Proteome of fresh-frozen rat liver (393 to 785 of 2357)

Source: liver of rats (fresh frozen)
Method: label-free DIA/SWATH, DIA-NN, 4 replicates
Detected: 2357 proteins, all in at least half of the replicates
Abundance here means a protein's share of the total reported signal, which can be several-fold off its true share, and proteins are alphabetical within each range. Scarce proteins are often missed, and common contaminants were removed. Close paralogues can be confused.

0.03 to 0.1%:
gene name	description
Acads	Short-chain specific acyl-CoA dehydrogenase, mitochondrial
Aco2	Aconitate hydratase, mitochondrial
Acot2	Acyl-coenzyme A thioesterase 2, mitochondrial
Acox1	Peroxisomal acyl-coenzyme A oxidase 1
Acp1	Low molecular weight phosphotyrosine protein phosphatase
Acsl6	Long-chain-fatty-acid--CoA ligase 6
Actn4	Alpha-actinin-4
Akr7a2	Aflatoxin B1 aldehyde reductase member 2
Aldh1a7/Aldh1a1	Aldehyde dehydrogenase, cytosolic 1
Anxa3	Annexin A3
Aspdh	Aspartate dehydrogenase domain-containing protein
Atox1	Copper transport protein ATOX1
Calm1/Calm2/Calm3	Calmodulin-1
Cp	Ceruloplasmin
Cpq	Carboxypeptidase Q
Ctsd	Cathepsin D
Erp29	Endoplasmic reticulum resident protein 29
Fabp7	Fatty acid-binding protein, brain
Fahd2a	Oxaloacetate tautomerase Fahd2a, mitochondrial
Glo1	Lactoylglutathione lyase
Gsto1	Glutathione S-transferase omega-1
Hsd17b2	Estradiol 17-beta-dehydrogenase 2
Hsd17b6	17-beta-hydroxysteroid dehydrogenase type 6
Iah1	Isoamyl acetate-hydrolyzing esterase 1 homolog
Mpst	3-mercaptopyruvate sulfurtransferase
Pdha1	Pyruvate dehydrogenase E1 component subunit alpha, somatic form, mitochondrial
Por	NADPH--cytochrome P450 reductase
Ran	GTP-binding nuclear protein Ran
Rdh16/Rdh7	Retinol dehydrogenase 16
Rpl13a	Large ribosomal subunit protein uL13
Slc27a2	Long-chain fatty acid transport protein 2
Stip1	Stress-induced-phosphoprotein 1
Sult1b1	Sulfotransferase 1B1
Ugt2b15	UDP-glucuronosyltransferase 2B15
Vapa	Vesicle-associated membrane protein-associated protein A

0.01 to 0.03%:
symbol	name
Aadac	Arylacetamide deacetylase
Aars1	Alanine--tRNA ligase, cytoplasmic
Aass	Alpha-aminoadipic semialdehyde synthase, mitochondrial
Abat	4-aminobutyrate aminotransferase, mitochondrial
Abcc2	ATP-binding cassette sub-family C member 2
Abcd3	ATP-binding cassette sub-family D member 3
Acad11	Acyl-CoA dehydrogenase family member 11
Acadsb	Short/branched chain specific acyl-CoA dehydrogenase, mitochondrial
Acat2	Acetyl-CoA acetyltransferase, cytosolic
Acox3	Peroxisomal acyl-coenzyme A oxidase 3
Acsbg2	Long-chain-fatty-acid--CoA ligase ACSBG2
Acsf2	Medium-chain acyl-CoA ligase ACSF2, mitochondrial
Acsm5	Acyl-coenzyme A synthetase ACSM5, mitochondrial
Actr2	Actin-related protein 2
Actr3	Actin-related protein 3
Acy1a	Aminoacylase-1A
Adhfe1	Hydroxyacid-oxoacid transhydrogenase, mitochondrial
Adi1	Acireductone dioxygenase
Agmat	Guanidino acid hydrolase, mitochondrial
Agxt	Alanine--glyoxylate aminotransferase
Agxt2	Alanine--glyoxylate aminotransferase 2, mitochondrial
Aifm1	Apoptosis-inducing factor 1, mitochondrial
Ak3	GTP:AMP phosphotransferase AK3, mitochondrial
Ak4	Adenylate kinase 4, mitochondrial
Akr7a3	Aldo-keto reductase family 7 member A3
Alcam	CD166 antigen
Aldh1a1	Aldehyde dehydrogenase 1A1
Aldoc	Fructose-bisphosphate aldolase C
Ambp	Protein AMBP
Anp32a	Acidic leucine-rich nuclear phosphoprotein 32 family member A
Anxa5	Annexin A5
Aox1	Aldehyde oxidase 1
Ap1b1/Ap2b1	AP-1 complex subunit beta-1
Ap2a2	AP-2 complex subunit alpha-2
Ap2m1	AP-2 complex subunit mu
Apcs	Serum amyloid P-component
Apmap	Adipocyte plasma membrane-associated protein
Apoa4	Apolipoprotein A-IV
Apoc1	Apolipoprotein C-I
Apoh	Beta-2-glycoprotein 1
Aprt	Adenine phosphoribosyltransferase
Arcn1	Coatomer subunit delta
Arhgef11	Rho guanine nucleotide exchange factor 11
Arpc2	Actin-related protein 2/3 complex subunit 2
Arpc5	Actin-related protein 2/3 complex subunit 5
As3mt	Arsenite methyltransferase
Asgr2	Asialoglycoprotein receptor 2
Aspg	60 kDa lysophospholipase
Atic	Bifunctional purine biosynthesis protein ATIC
Atp1a1	Sodium/potassium-transporting ATPase subunit alpha-1
Atp5mg	ATP synthase F(0) complex subunit g, mitochondrial
Atp5mk	ATP synthase F(0) complex subunit k, mitochondrial
Auh	Methylglutaconyl-CoA hydratase, mitochondrial
B2m	Beta-2-microglobulin
Bbox1	Gamma-butyrobetaine dioxygenase
Bckdha	2-oxoisovalerate dehydrogenase subunit alpha, mitochondrial
Bckdhb	2-oxoisovalerate dehydrogenase subunit beta, mitochondrial
Bsg	Basigin
C4	Complement C4
Cald1	Non-muscle caldesmon
Calu	Calumenin
Cap1	Adenylyl cyclase-associated protein 1
Capza2	F-actin-capping protein subunit alpha-2
Capzb	F-actin-capping protein subunit beta
Cct2	T-complex protein 1 subunit beta
Cct3	T-complex protein 1 subunit gamma
Cct4	T-complex protein 1 subunit delta
Cct5	T-complex protein 1 subunit epsilon
Cd36	Platelet glycoprotein 4
Cdc42	Cell division control protein 42 homolog
Cdk5rap3	CDK5 regulatory subunit-associated protein 3
Ceacam1	Cell adhesion molecule CEACAM1
Ces1f	Liver carboxylesterase 1F
Clta	Clathrin light chain A
Cndp2	Cytosolic non-specific dipeptidase
Copb1	Coatomer subunit beta
Copb2	Coatomer subunit beta'
Coq8a	Atypical kinase COQ8A, mitochondrial
Coro1b	Coronin-1B
Cox6a1	Cytochrome c oxidase subunit 6A1, mitochondrial
Cox7a2	Cytochrome c oxidase subunit 7A2, mitochondrial
Cpt2	Carnitine O-palmitoyltransferase 2, mitochondrial
Crip2	Cysteine-rich protein 2
Cryz	Quinone oxidoreductase
Cs	Citrate synthase, mitochondrial
Csad	Cysteine sulfinic acid decarboxylase
Cstb	Cystatin-B
Ctsb	Cathepsin B
Ctsc	Dipeptidyl peptidase 1
Ctsh	Pro-cathepsin H
Cttn	Src substrate cortactin
Cyp27a1	Sterol 26-hydroxylase, mitochondrial
Cyp2a1	Cytochrome P450 2A1
Cyp2b3	Cytochrome P450 2B3
Cyp2c23	Cytochrome P450 2C23
Cyp2d10	Cytochrome P450 2D10
Cyp2d3	Cytochrome P450 2D3
Cyp2e1	Cytochrome P450 2E1
Cyp4a14	Cytochrome P450 4A14
Cyp4a2/Cyp4a14	Cytochrome P450 4A2
Cyp51a1	Lanosterol 14-alpha demethylase
Ddc	Aromatic-L-amino-acid decarboxylase
Ddx39a/Ddx39b	ATP-dependent RNA helicase DDX39A
Decr2	Peroxisomal 2,4-dienoyl-CoA reductase [(3E)-enoyl-CoA-producing]
Dhcr7	7-dehydrocholesterol reductase
Dhfr	Dihydrofolate reductase
Dhrs4	Dehydrogenase/reductase SDR family member 4
Dhtkd1	2-oxoadipate dehydrogenase complex component E1
Dnah7	Dynein axonemal heavy chain 7
Dnaja1	DnaJ homolog subfamily A member 1
Dnajb11	DnaJ homolog subfamily B member 11
Dnajc3	DnaJ homolog subfamily C member 3
Dpp3	Dipeptidyl peptidase 3
Dpp4	Dipeptidyl peptidase 4
Dpyd	Dihydropyrimidine dehydrogenase [NADP(+)]
Dpysl4	Dihydropyrimidinase-related protein 4
Dstn	Destrin
Ech1	Delta(3,5)-Delta(2,4)-dienoyl-CoA isomerase, mitochondrial
Eif2s1	Eukaryotic translation initiation factor 2 subunit 1
Eif2s3y/Eif2s3	Eukaryotic translation initiation factor 2 subunit 3, Y-linked
F2	Prothrombin
Faah	Fatty-acid amide hydrolase 1
Fahd1	Oxaloacetate tautomerase FAHD1, mitochondrial
Fank1	Fibronectin type 3 and ankyrin repeat domains 1 protein
Fkbp1a	Peptidyl-prolyl cis-trans isomerase FKBP1A
Fkbp4	Peptidyl-prolyl cis-trans isomerase FKBP4
Fmo3	Flavin-containing monooxygenase 3
Fmo5	Flavin-containing monooxygenase 5
Fn1	Fibronectin
G6pdx	Glucose-6-phosphate 1-dehydrogenase
Galm	Galactose mutarotase
Gamt	Guanidinoacetate N-methyltransferase
Gc	Vitamin D-binding protein
Gckr	Glucokinase regulatory protein
Gclc	Glutamate--cysteine ligase catalytic subunit
Gda	Guanine deaminase
Gdi1	Rab GDP dissociation inhibitor alpha
Gk	Glycerol kinase
Gne	Bifunctional UDP-N-acetylglucosamine 2-epimerase/N-acetylmannosamine kinase
Gpi	Glucose-6-phosphate isomerase
Gpt	Alanine aminotransferase 1
Gsr	Glutathione reductase
Gss	Glutathione synthetase
Gsta5	Glutathione S-transferase alpha-5
Gstm7	Glutathione S-transferase Mu 7
Gstt1	Glutathione S-transferase theta-1
Gulo	L-gulonolactone oxidase
H1-0	Histone H1.0
H1-5	Histone H1.5
H2az1	Histone H2A.Z
Hacl1	2-hydroxyacyl-CoA lyase 1
Hdlbp	Vigilin
Hibadh	3-hydroxyisobutyrate dehydrogenase, mitochondrial
Hmgb1	High mobility group protein B1
Hmgcl	Hydroxymethylglutaryl-CoA lyase, mitochondrial
Hnrnpc	Heterogeneous nuclear ribonucleoprotein C
Hnrnpd	Heterogeneous nuclear ribonucleoprotein D0
Hnrnpf	Heterogeneous nuclear ribonucleoprotein F
Hnrnph2	Heterogeneous nuclear ribonucleoprotein H2
Hnrnpl	Heterogeneous nuclear ribonucleoprotein L
Hnrnpm	Heterogeneous nuclear ribonucleoprotein M
Hnrnpu	Heterogeneous nuclear ribonucleoprotein U
Hprt1	Hypoxanthine-guanine phosphoribosyltransferase
Hrg	Histidine-rich glycoprotein
Hsd17b12	Very-long-chain 3-oxoacyl-CoA reductase
Hspa1l	Heat shock 70 kDa protein 1-like
Hspa2	Heat shock-related 70 kDa protein 2
Hspa4	Heat shock 70 kDa protein 4
Hyou1	Hypoxia up-regulated protein 1
Igg-2a	Ig gamma-2A chain C region
Immt	MICOS complex subunit Mic60
Isoc1	Isochorismatase domain-containing protein 1
Itih3	Inter-alpha-trypsin inhibitor heavy chain H3
Kif21b	Kinesin-like protein KIF21B
Kmo	Kynurenine 3-monooxygenase
Kng1	Kininogen-1
Kpnb1	Importin subunit beta-1
Kynu	Kynureninase
Lasp1	LIM and SH3 domain protein 1
Lgals5	Galectin-5
Lhpp	Phospholysine phosphohistidine inorganic pyrophosphate phosphatase
Lifr	Leukemia inhibitory factor receptor
Lmna	Prelamin-A/C
Lonp1	Lon protease homolog, mitochondrial
Lrp2	Low-density lipoprotein receptor-related protein 2
Lypla1	Acyl-protein thioesterase 1
Macroh2a1	Core histone macro-H2A.1
Manf	Mesencephalic astrocyte-derived neurotrophic factor
Maoa	Amine oxidase [flavin-containing] A
Maob	Amine oxidase [flavin-containing] B
Mccc1	Methylcrotonoyl-CoA carboxylase subunit alpha, mitochondrial
Mccc2	Methylcrotonoyl-CoA carboxylase beta chain, mitochondrial
Me1	NADP-dependent malic enzyme
Mlec	Malectin
Mpc2	Mitochondrial pyruvate carrier 2
Msn	Moesin
Mt-atp8	ATP synthase F(0) complex subunit 8
Mtarc2	Mitochondrial amidoxime reducing component 2
Mtdh	Protein LYRIC
Myh10	Myosin-10
Nampt	Nicotinamide phosphoribosyltransferase
Napa	Alpha-soluble NSF attachment protein
Naxe	NAD(P)H-hydrate epimerase
Ncl	Nucleolin
Ndrg2	Protein NDRG2
Ndufa10	NADH dehydrogenase [ubiquinone] 1 alpha subcomplex subunit 10, mitochondrial
Ndufa9	NADH dehydrogenase [ubiquinone] 1 alpha subcomplex subunit 9, mitochondrial
Ndufs1	NADH-ubiquinone oxidoreductase 75 kDa subunit, mitochondrial
Ndufs2	NADH dehydrogenase [ubiquinone] iron-sulfur protein 2, mitochondrial
Ndufs4	NADH dehydrogenase [ubiquinone] iron-sulfur protein 4, mitochondrial
Nherf1	Na(+)/H(+) exchange regulatory cofactor NHE-RF1
Nit1	Deaminated glutathione amidase
Nono	Non-POU domain-containing octamer-binding protein
Npm1	Nucleophosmin
Nsfl1c	NSFL1 cofactor p47
Nucb2	Nucleobindin-2
Ogdh	2-oxoglutarate dehydrogenase complex component E1
Oscp1	Protein OSCP1
P16391	RT1 class I histocompatibility antigen, AA alpha chain
P56571	ES1 protein homolog, mitochondrial
Pa2g4	Proliferation-associated protein 2G4
Pabpc1	Polyadenylate-binding protein 1
Pbld	Phenazine biosynthesis-like domain-containing protein
Pcca	Propionyl-CoA carboxylase alpha chain, mitochondrial
Pccb	Propionyl-CoA carboxylase beta chain, mitochondrial
Pcyt2	Ethanolamine-phosphate cytidylyltransferase
Pdhb	Pyruvate dehydrogenase E1 component subunit beta, mitochondrial
Pdia5	Protein disulfide-isomerase A5
Pdxk	Pyridoxal kinase
Pdzk1	Na(+)/H(+) exchange regulatory cofactor NHE-RF3
Pgls	6-phosphogluconolactonase
Pgrmc2	Membrane-associated progesterone receptor component 2
Phyh	Phytanoyl-CoA dioxygenase, peroxisomal
Plbd1	Phospholipase B-like 1
Plg	Plasminogen
Pls3	Plastin-3
Pnpo	Pyridoxine-5'-phosphate oxidase
Pon2	Serum paraoxonase/arylesterase 2
Ppid	Peptidyl-prolyl cis-trans isomerase D
Ppp2cb/Ppp2ca	Serine/threonine-protein phosphatase 2A catalytic subunit beta isoform
Prdx3	Thioredoxin-dependent peroxide reductase, mitochondrial
Prodh2	Hydroxyproline dehydrogenase
Prps2/Prps1	Ribose-phosphate pyrophosphokinase 2
Psap	Prosaposin
Psma2	Proteasome subunit alpha type-2
Psma3	Proteasome subunit alpha type-3
Psma4	Proteasome subunit alpha type-4
Psma5	Proteasome subunit alpha type-5
Psma6	Proteasome subunit alpha type-6
Psma7	Proteasome subunit alpha type-7
Psmb1	Proteasome subunit beta type-1
Psmb2	Proteasome subunit beta type-2
Psmb4	Proteasome subunit beta type-4
Psmc1	26S proteasome regulatory subunit 4
Psmc3	26S proteasome regulatory subunit 6A
Psme2	Proteasome activator complex subunit 2
Ptbp1	Polypyrimidine tract-binding protein 1
Ptgr1	Prostaglandin reductase 1
Pyroxd2	Pyridine nucleotide-disulfide oxidoreductase domain-containing protein 2
Q5U2Q3	Ester hydrolase C11orf54 homolog
Q63010	Liver carboxylesterase B-1
Qprt	Nicotinate-nucleotide pyrophosphorylase [carboxylating]
Rab11b	Ras-related protein Rab-11B
Rab15	Ras-related protein Rab-15
Rab18	Ras-related protein Rab-18
Rab1A	Ras-related protein Rab-1A
Rab1b	Ras-related protein Rab-1B
Rab2a	Ras-related protein Rab-2A
Rab5a	Ras-related protein Rab-5A
Rab6a	Ras-related protein Rab-6A
Rab7a	Ras-related protein Rab-7a
Rac1	Ras-related C3 botulinum toxin substrate 1
Rad23b	UV excision repair protein RAD23 homolog B
Rap1a/Rap1b	Ras-related protein Rap-1A
Retsat	All-trans-retinol 13,14-reductase
Rhoa	Transforming protein RhoA
Rlc-a/Myl12b	Myosin regulatory light chain RLC-A
Rnh1	Ribonuclease inhibitor
Rpl18a	Large ribosomal subunit protein eL20
Rpl21	Large ribosomal subunit protein eL21
Rpl28	Large ribosomal subunit protein eL28
Rpl32	Large ribosomal subunit protein eL32
Rpl34	Large ribosomal subunit protein eL34
Rpl36a	Large ribosomal subunit protein eL42
Rpl39	Large ribosomal subunit protein eL39
Rps10	Small ribosomal subunit protein eS10
Rps15	Small ribosomal subunit protein uS19
Rps23	Small ribosomal subunit protein uS12
Rps24	Small ribosomal subunit protein eS24
Rps27	Small ribosomal subunit protein eS27
Rps29	Small ribosomal subunit protein uS14
RT1-Aw2	Class I histocompatibility antigen, Non-RT1.A alpha-1 chain
Rtcb	RNA-splicing ligase RtcB homolog
Sardh	Sarcosine dehydrogenase, mitochondrial
Sccpdh	Saccharopine dehydrogenase-like oxidoreductase
Sec14l2	SEC14-like protein 2
Sec16b	Protein transport protein Sec16B
Sec22b	Vesicle-trafficking protein SEC22b
Sec31a	Protein transport protein Sec31A
Sfxn1	Sideroflexin-1
Sigmar1	Sigma non-opioid intracellular receptor 1
Skp1	S-phase kinase-associated protein 1
Slc25a1	Tricarboxylate transport protein, mitochondrial
Slc25a11	Mitochondrial 2-oxoglutarate/malate carrier protein
Slc25a15	Mitochondrial ornithine transporter 1
Slc25a20	Mitochondrial carnitine/acylcarnitine carrier protein
Slc27a5	Long-chain fatty acid transport protein 5
Slc38a3	Sodium-coupled neutral amino acid transporter 3
Slc4a1	Band 3 anion transport protein
Spr	Sepiapterin reductase
Sptan1	Spectrin alpha chain, non-erythrocytic 1
Srsf2	Serine/arginine-rich splicing factor 2
St13	Hsc70-interacting protein
Sub1	Activated RNA polymerase II transcriptional coactivator p15
Sult1c1	Sulfotransferase 1C1
Sult2a2	Sulfotransferase 2A2
Sycp2	Synaptonemal complex protein 2
Syncrip	Heterogeneous nuclear ribonucleoprotein Q
Tagln2	Transgelin-2
Taldo1	Transaldolase
Tars1	Threonine--tRNA ligase 1, cytoplasmic
Tbca	Tubulin-specific chaperone A
Tcp1	T-complex protein 1 subunit alpha
Tecr	Very-long-chain enoyl-CoA reductase
Timm13	Mitochondrial import inner membrane translocase subunit Tim13
Timm8a	Mitochondrial import inner membrane translocase subunit Tim8 A
Tmed10	Transmembrane emp24 domain-containing protein 10
Tmed9	Transmembrane emp24 domain-containing protein 9
Tmsb4x	Thymosin beta-4
Tpm4	Tropomyosin alpha-4 chain
Tpt1	Translationally-controlled tumor protein
Ttc36	Tetratricopeptide repeat protein 36
Ttpa	Alpha-tocopherol transfer protein
Tufm	Elongation factor Tu, mitochondrial
Txndc12	Thioredoxin domain-containing protein 12
Txnl1	Thioredoxin-like protein 1
Txnrd1	Thioredoxin reductase 1, cytoplasmic
Uba1	Ubiquitin-like modifier-activating enzyme 1
Ube2n	Ubiquitin-conjugating enzyme E2 N
Ube2v2	Ubiquitin-conjugating enzyme E2 variant 2
Ufm1	Ubiquitin-fold modifier 1
Ugdh	UDP-glucose 6-dehydrogenase
Uggt1	UDP-glucose:glycoprotein glucosyltransferase 1
Uqcrc2	Cytochrome b-c1 complex subunit 2, mitochondrial
Uqcrh	Cytochrome b-c1 complex subunit 6, mitochondrial
Uqcrq	Cytochrome b-c1 complex subunit 8
Uso1	General vesicular transport factor p115
Vat1	Synaptic vesicle membrane protein VAT-1 homolog
Vcl	Vinculin
Vdac3	Non-selective voltage-gated ion channel VDAC3
Vim	Vimentin
Vps26a	Vacuolar protein sorting-associated protein 26A
Wdr1	WD repeat-containing protein 1
Xdh	Xanthine dehydrogenase/oxidase
Xylb	Xylulose kinase
Ybx1	Y-box-binding protein 1
Ywhab	14-3-3 protein beta/alpha
Ywhag	14-3-3 protein gamma